# Liver proteome of diet-fed male mice housed at thermoneutral 30 °C versus 22 °C

Adult male mice fed a fast food-mimicking diet for 24 weeks were housed either at 30 °C, which is close to thermoneutral for mice, or at a standard room temperature of 22 °C. At 22 °C mice spend energy keeping warm, so standard housing can blunt diet-induced metabolic disease. Thermoneutral housing is used to make mouse models of fatty liver disease more similar to humans. Whole liver tissue was analysed by label-free data-independent mass spectrometry.

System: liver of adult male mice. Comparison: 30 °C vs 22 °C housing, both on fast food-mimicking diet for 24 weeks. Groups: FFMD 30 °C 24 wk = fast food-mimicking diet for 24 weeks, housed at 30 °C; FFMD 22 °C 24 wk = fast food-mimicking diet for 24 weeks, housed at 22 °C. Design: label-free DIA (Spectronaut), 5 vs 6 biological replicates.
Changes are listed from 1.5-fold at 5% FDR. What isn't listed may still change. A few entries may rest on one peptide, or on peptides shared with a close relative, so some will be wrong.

Of 6064 proteins tested, 1 was higher and 3 lower in “FFMD 30 °C 24 wk” than in “FFMD 22 °C 24 wk”.

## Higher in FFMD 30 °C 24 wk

| Gene | Fold | Same direction in |
| --- | --- | --- |
| Folr2 | 1.7x | 5/5 |

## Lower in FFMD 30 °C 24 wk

| Gene name | Fold | Same direction in |
| --- | --- | --- |
| Eif4e2 | 2.1x | 5/5 |
| Nnmt | 1.9x | 5/5 |
| Pck1 | 1.9x | 5/5 |

Few liver proteins passed the significance test for a housing-temperature difference once the diet was held constant. Folate receptor beta (Folr2), a marker of resident liver macrophages, was higher at 30 °C. The gluconeogenic enzyme Pck1, nicotinamide N-methyltransferase (Nnmt) and Eif4e2 were lower.